**HSP90-2, Heat shock protein 90 in Triticum aestivum**

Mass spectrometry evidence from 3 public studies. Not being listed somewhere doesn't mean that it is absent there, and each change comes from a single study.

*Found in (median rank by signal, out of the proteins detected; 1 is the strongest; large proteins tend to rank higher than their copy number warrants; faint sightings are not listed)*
* root | no. 570 of 6100 (1 study)
* leaf | no. 1200 of 4100 (1 study)
* wheat flour | no. 870 of 1900 (1 study)

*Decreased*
* leaves of hydroponically grown wheat seedlings (cultivar Leningradskaya 6); drought (20% PEG-6000, 8 days) vs control: 1.9× (n=3)